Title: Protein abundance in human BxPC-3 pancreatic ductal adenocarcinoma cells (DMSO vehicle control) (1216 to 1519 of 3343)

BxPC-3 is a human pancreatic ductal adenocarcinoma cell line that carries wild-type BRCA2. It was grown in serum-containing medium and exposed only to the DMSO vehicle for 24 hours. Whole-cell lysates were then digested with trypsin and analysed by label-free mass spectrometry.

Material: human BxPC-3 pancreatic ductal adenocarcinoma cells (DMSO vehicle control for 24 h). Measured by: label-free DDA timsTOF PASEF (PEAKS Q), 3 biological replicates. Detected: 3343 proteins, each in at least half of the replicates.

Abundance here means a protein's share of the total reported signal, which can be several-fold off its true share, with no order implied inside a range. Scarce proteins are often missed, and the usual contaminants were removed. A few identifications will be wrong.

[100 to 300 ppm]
* ABCC1 Multidrug resistance-associated protein 1
* ACADS Short-chain specific acyl-CoA dehydrogenase, mitochondrial
* ACOT2 Acyl-coenzyme A thioesterase 2, mitochondrial
* ACTL6A Actin-like protein 6A
* ADD1 Alpha-adducin
* AFG3L2 Mitochondrial inner membrane m-AAA protease component AFG3L2
* AGK Acylglycerol kinase, mitochondrial
* AGO2 Protein argonaute-2
* AIP AH receptor-interacting protein
* ANXA11 Annexin A11
* AP3B1 AP-3 complex subunit beta-1
* ARAP1 Arf-GAP with Rho-GAP domain, ANK repeat and PH domain-containing protein 1
* ARPC5 Actin-related protein 2/3 complex subunit 5
* ASCC3 Activating signal cointegrator 1 complex subunit 3
* ATL2 Atlastin-2
* CAB39 Calcium-binding protein 39
* CD9 CD9 antigen
* CNOT9 CCR4-NOT transcription complex subunit 9
* CNP 2',3'-cyclic-nucleotide 3'-phosphodiesterase
* COPS7A COP9 signalosome complex subunit 7a
* COX4I1 Cytochrome c oxidase subunit 4 isoform 1, mitochondrial
* CPSF7 Cleavage and polyadenylation specificity factor subunit 7
* CSRP2 Cysteine and glycine-rich protein 2
* CTNNBL1 Beta-catenin-like protein 1
* DARS2 Aspartate--tRNA ligase, mitochondrial
* DBI Acyl-CoA-binding protein
* DDX46 Probable ATP-dependent RNA helicase DDX46
* DNAJC8 DnaJ homolog subfamily C member 8
* EIF1 Eukaryotic translation initiation factor 1
* EIF2B1 Translation initiation factor eIF2B subunit alpha
* ELOC Elongin-C
* EPHA2 Ephrin type-A receptor 2
* EPHX1 Epoxide hydrolase 1
* ERC1 ELKS/Rab6-interacting/CAST family member 1
* ERH Enhancer of rudimentary homolog
* EWSR1 RNA-binding protein EWS
* EXOC3 Exocyst complex component 3
* FDXR NADPH:adrenodoxin oxidoreductase, mitochondrial
* FRYL Protein furry homolog-like
* GLYR1 Cytokine-like nuclear factor N-PAC
* GNAI3 Guanine nucleotide-binding protein G(i) subunit alpha-3
* GNPNAT1 Glucosamine 6-phosphate N-acetyltransferase
* GOLGA3 Golgin subfamily A member 3
* GOT2 Aspartate aminotransferase, mitochondrial
* GTF2F2 General transcription factor IIF subunit 2
* HSPA4L Heat shock 70 kDa protein 4L
* IPO9 Importin-9
* IRF2BP2 Interferon regulatory factor 2-binding protein 2
* IST1 IST1 homolog
* ITCH E3 ubiquitin-protein ligase Itchy homolog
* KDM1A Lysine-specific histone demethylase 1A
* LSM2 U6 snRNA-associated Sm-like protein LSm2
* LUC7L3 Luc7-like protein 3
* ME1 NADP-dependent malic enzyme
* MEMO1 Protein MEMO1
* METAP2 Methionine aminopeptidase 2
* MPST 3-mercaptopyruvate sulfurtransferase
* MRPL3 Large ribosomal subunit protein uL3m
* MRPL47 Large ribosomal subunit protein uL29m
* MRPS27 Small ribosomal subunit protein mS27
* MTDH Protein LYRIC
* NAA50 N-alpha-acetyltransferase 50
* NCEH1 Neutral cholesterol ester hydrolase 1
* NEMF Ribosome quality control complex subunit NEMF
* NES Nestin
* NIBAN1 Protein Niban 1
* NOL6 Nucleolar protein 6
* NOP2 28S rRNA (cytosine(4447)-C(5))-methyltransferase
* NUCKS1 Nuclear ubiquitous casein and cyclin-dependent kinase substrate 1
* NUDCD1 NudC domain-containing protein 1
* NUDT19 Acyl-coenzyme A diphosphatase NUDT19
* NUP54 Nucleoporin p54
* OSTF1 Osteoclast-stimulating factor 1
* PDP1 [Pyruvate dehydrogenase [acetyl-transferring]]-phosphatase 1, mitochondrial
* PDXK Pyridoxal kinase
* PFDN5 Prefoldin subunit 5
* PGAM5 Serine/threonine-protein phosphatase PGAM5, mitochondrial
* PIGS GPI-anchor transamidase component PIGS
* PMPCA Mitochondrial-processing peptidase subunit alpha
* PNN Pinin
* PPP2CA Serine/threonine-protein phosphatase 2A catalytic subunit alpha isoform
* PPP3CA Protein phosphatase 3 catalytic subunit alpha
* PRKCI Protein kinase C iota type
* PTGR1 Prostaglandin reductase 1
* PYCR2 Pyrroline-5-carboxylate reductase 2
* PYM1 Partner of Y14 and mago
* RAB22A Ras-related protein Rab-22A
* RABGGTB Geranylgeranyl transferase type-2 subunit beta
* RAD23A UV excision repair protein RAD23 homolog A
* RAVER1 Ribonucleoprotein PTB-binding 1
* RBBP9 Serine hydrolase RBBP9
* RIMOC1 RAB7A-interacting MON1-CCZ1 complex subunit 1
* RTRAF RNA transcription, translation and transport factor protein
* SEH1L Nucleoporin SEH1
* SEPTIN11 Septin-11
* SF3A2 Splicing factor 3A subunit 2
* SF3B5 Splicing factor 3B subunit 5
* SIN3A Paired amphipathic helix protein Sin3a
* SMARCE1 SWI/SNF-related matrix-associated actin-dependent regulator of chromatin subfamily E member 1
* SNRPD1 Small nuclear ribonucleoprotein Sm D1
* SPR Sepiapterin reductase
* SSH3 Protein phosphatase Slingshot homolog 3
* SUB1 Activated RNA polymerase II transcriptional coactivator p15
* SUN1 SUN domain-containing protein 1
* SYPL1 Synaptophysin-like protein 1
* TACC2 Transforming acidic coiled-coil-containing protein 2
* TBCD Tubulin-specific chaperone D
* THOC2 THO complex subunit 2
* TIPRL TIP41-like protein
* TJP2 Tight junction protein 2
* TMEM205 Transmembrane protein 205
* TPP1 Tripeptidyl-peptidase 1
* TRMT10C tRNA methyltransferase 10 homolog C
* U2AF1L5 Splicing factor U2AF 35 kDa subunit-like protein
* VAMP7 Vesicle-associated membrane protein 7
* VAV2 Guanine nucleotide exchange factor VAV2
* WASHC4 WASH complex subunit 4
* WDR26 WD repeat-containing protein 26
* WDR3 WD repeat-containing protein 3

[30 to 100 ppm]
* ABCD3 ATP-binding cassette sub-family D member 3
* ACBD3 Golgi resident protein GCP60
* ACSL4 Long-chain-fatty-acid--CoA ligase 4
* ACTR1A Alpha-centractin
* ADK Adenosine kinase
* AGL Glycogen debranching enzyme
* AK1 Adenylate kinase isoenzyme 1
* ALYREF THO complex subunit 4
* ANK1 Ankyrin-1
* ANXA4 Annexin A4
* APEH Acylamino-acid-releasing enzyme
* ARPC1A Actin-related protein 2/3 complex subunit 1A
* ARPC3 Actin-related protein 2/3 complex subunit 3
* ASS1 Argininosuccinate synthase
* ATP6V1F V-type proton ATPase subunit F
* BCAP29 B-cell receptor-associated protein 29
* BCAT2 Branched-chain-amino-acid aminotransferase, mitochondrial
* BCCIP BRCA2 and CDKN1A-interacting protein
* CALM2 Calmodulin-2
* CHID1 Chitinase domain-containing protein 1
* CHP1 Calcineurin B homologous protein 1
* CNN2 Calponin-2
* COG7 Conserved oligomeric Golgi complex subunit 7
* COL17A1 Collagen alpha-1(XVII) chain
* COPS3 COP9 signalosome complex subunit 3
* COPS5 COP9 signalosome complex subunit 5
* CSK Tyrosine-protein kinase CSK
* CTBP1 C-terminal-binding protein 1
* CTPS1 CTP synthase 1
* CWF19L1 CWF19-like protein 1
* CYB5B Cytochrome b5 type B
* CYRIB CYFIP-related Rac1 interactor B
* DDB2 DNA damage-binding protein 2
* DHX29 ATP-dependent RNA helicase DHX29
* DHX36 ATP-dependent DNA/RNA helicase DHX36
* DPP9 Dipeptidyl peptidase 9
* DRG2 Developmentally-regulated GTP-binding protein 2
* ELP1 Elongator complex protein 1
* ESRP1 Epithelial splicing regulatory protein 1
* EXOSC10 Exosome complex component 10
* FAM50A Protein FAM50A
* FAR1 Fatty acyl-CoA reductase 1
* FHL1 Four and a half LIM domains protein 1
* FKBP15 FK506-binding protein 15
* FLOT1 Flotillin-1
* FXR1 RNA-binding protein FXR1
* GALNT7 N-acetylgalactosaminyltransferase 7
* GAPVD1 GTPase-activating protein and VPS9 domain-containing protein 1
* GBF1 Golgi-specific brefeldin A-resistance guanine nucleotide exchange factor 1
* GEMIN5 Gem-associated protein 5
* GFUS GDP-L-fucose synthase
* GLOD4 Glyoxalase domain-containing protein 4
* GNB1 Guanine nucleotide-binding protein G(I)/G(S)/G(T) subunit beta-1
* GPRC5A Retinoic acid-induced protein 3
* GSPT1 Eukaryotic peptide chain release factor GTP-binding subunit ERF3A
* H6PD GDH/6PGL endoplasmic bifunctional protein
* HDGFL2 Hepatoma-derived growth factor-related protein 2
* HIBCH 3-hydroxyisobutyryl-CoA hydrolase, mitochondrial
* HLA-A HLA class I histocompatibility antigen, A alpha chain
* HMGN1 Non-histone chromosomal protein HMG-14
* HSD17B10 3-hydroxyacyl-CoA dehydrogenase type-2
* HSPBP1 Hsp70-binding protein 1
* IGBP1 Immunoglobulin-binding protein 1
* IK Protein Red
* INTS13 Integrator complex subunit 13
* ITGB1 Integrin beta-1
* KNTC1 Kinetochore-associated protein 1
* LAMB1 Laminin subunit beta-1
* LAMTOR1 Ragulator complex protein LAMTOR1
* LNPEP Leucyl-cystinyl aminopeptidase
* MAN1B1 Endoplasmic reticulum mannosyl-oligosaccharide 1,2-alpha-mannosidase
* MAPK1 Mitogen-activated protein kinase 1
* MCU Calcium uniporter protein, mitochondrial
* MESD LRP chaperone MESD
* MGST3 Glutathione S-transferase 3, mitochondrial
* MOB1B MOB kinase activator 1B
* MPRIP Myosin phosphatase Rho-interacting protein
* MRPL1 Large ribosomal subunit protein uL1m
* MRPL13 Large ribosomal subunit protein uL13m
* MRPL15 Large ribosomal subunit protein uL15m
* MRPS5 Small ribosomal subunit protein uS5m
* MRPS7 Small ribosomal subunit protein uS7m
* MRTO4 mRNA turnover protein 4 homolog
* MTREX Exosome RNA helicase MTR4
* MYH10 Myosin-10
* MYH14 Myosin-14
* NAA10 N-alpha-acetyltransferase 10
* NDUFA10 NADH dehydrogenase [ubiquinone] 1 alpha subcomplex subunit 10, mitochondrial
* NDUFA5 NADH dehydrogenase [ubiquinone] 1 alpha subcomplex subunit 5
* NDUFAF1 Complex I intermediate-associated protein 30, mitochondrial
* NDUFB10 NADH dehydrogenase [ubiquinone] 1 beta subcomplex subunit 10
* NFS1 Cysteine desulfurase
* NHSL3 NHS-like protein 3
* NLN Neurolysin, mitochondrial
* NOP9 Nucleolar protein 9
* NPM3 Nucleoplasmin-3
* NUP160 Nuclear pore complex protein Nup160
* NUP214 Nuclear pore complex protein Nup214
* NUP35 Nucleoporin NUP35
* NUP37 Nucleoporin Nup37
* OGT UDP-N-acetylglucosamine--peptide N-acetylglucosaminyltransferase 110 kDa subunit
* OTULIN Ubiquitin thioesterase otulin
* OXSR1 Serine/threonine-protein kinase OSR1
* PAFAH1B1 Platelet-activating factor acetylhydrolase IB subunit beta
* PAFAH1B2 Platelet-activating factor acetylhydrolase IB subunit alpha2
* PANK4 4'-phosphopantetheine phosphatase
* PAPOLA Poly(A) polymerase alpha
* PCSK9 Proprotein convertase subtilisin/kexin type 9
* PDAP1 28 kDa heat- and acid-stable phosphoprotein
* PEX14 Peroxisomal membrane protein PEX14
* PIGT GPI-anchor transamidase component PIGT
* PKP2 Plakophilin-2
* PLA2G4A Cytosolic phospholipase A2
* POF1B Protein POF1B
* POLA2 DNA polymerase alpha subunit B
* PPFIA1 Liprin-alpha-1
* PPP1R12A Protein phosphatase 1 regulatory subunit 12A
* PPP6R3 Serine/threonine-protein phosphatase 6 regulatory subunit 3
* PRKAR2A cAMP-dependent protein kinase type II-alpha regulatory subunit
* PRP4K Serine/threonine-protein kinase PRP4 homolog
* PRPF38A Pre-mRNA-splicing factor 38A
* PRPS2 Ribose-phosphate pyrophosphokinase 2
* PRPSAP2 Phosphoribosyl pyrophosphate synthase-associated protein 2
* PSMA4 Proteasome subunit alpha type-4
* PSMD10 26S proteasome non-ATPase regulatory subunit 10
* PTGS1 Prostaglandin G/H synthase 1
* PTK2 Focal adhesion kinase 1
* PVR Poliovirus receptor
* RABGAP1 Rab GTPase-activating protein 1
* RAC2 Ras-related C3 botulinum toxin substrate 2
* RASA1 Ras GTPase-activating protein 1
* RHOT2 Mitochondrial Rho GTPase 2
* RIC8A Chaperone Ric-8A
* RNF113A E3 ubiquitin-protein ligase RNF113A
* ROCK1 Rho-associated protein kinase 1
* RPL18A Large ribosomal subunit protein eL20
* RPL27A Large ribosomal subunit protein uL15
* SACM1L Phosphatidylinositol-3-phosphatase SAC1
* SAFB Scaffold attachment factor B1
* SAMD9 Sterile alpha motif domain-containing protein 9
* SARG Specifically androgen-regulated gene protein
* SARS1 Serine--tRNA ligase, cytoplasmic
* SDF4 45 kDa calcium-binding protein
* SDHC Succinate dehydrogenase cytochrome b560 subunit, mitochondrial
* SEC24B Protein transport protein Sec24B
* SF3A3 Splicing factor 3A subunit 3
* SKIC8 Superkiller complex protein 8
* SLC25A3 Solute carrier family 25 member 3
* SLC35F6 Solute carrier family 35 member F6
* SMARCC1 SWI/SNF complex subunit SMARCC1
* SMU1 WD40 repeat-containing protein SMU1
* SNAP23 Synaptosomal-associated protein 23
* SNU13 NHP2-like protein 1
* SNX1 Sorting nexin-1
* SNX12 Sorting nexin-12
* SOD2 Superoxide dismutase [Mn], mitochondrial
* SRPRB Signal recognition particle receptor subunit beta
* STAT6 Signal transducer and activator of transcription 6
* STK24 Serine/threonine-protein kinase 24
* STRN Striatin
* SUCLA2 Succinate--CoA ligase [ADP-forming] subunit beta, mitochondrial
* TBK1 Serine/threonine-protein kinase TBK1
* TCERG1 Transcription elongation regulator 1
* TFAM Transcription factor A, mitochondrial
* TMED1 Transmembrane emp24 domain-containing protein 1
* TMEM33 Transmembrane protein 33
* TOP2B DNA topoisomerase 2-beta
* TOR1AIP2 Torsin-1A-interacting protein 2
* TRMT11 tRNA (guanine(10)-N(2))-methyltransferase TRMT11
* TRMT112 Multifunctional methyltransferase subunit TRM112-like protein
* TRNT1 CCA tRNA nucleotidyltransferase 1, mitochondrial
* TSG101 Tumor susceptibility gene 101 protein
* TUBB3 Tubulin beta-3 chain
* TUBGCP3 Gamma-tubulin complex component 3
* UBE3A Ubiquitin-protein ligase E3A
* UBLCP1 Ubiquitin-like domain-containing CTD phosphatase 1
* UFL1 E3 UFM1-protein ligase 1
* UNC45A Protein unc-45 homolog A
* UQCRB Cytochrome b-c1 complex subunit 7
* UQCRH Cytochrome b-c1 complex subunit 6, mitochondrial
* USP22 Ubiquitin carboxyl-terminal hydrolase 22
* VPS45 Vacuolar protein sorting-associated protein 45
* VTA1 Vacuolar protein sorting-associated protein VTA1 homolog
* XRCC1 DNA repair protein XRCC1
* YWHAH 14-3-3 protein eta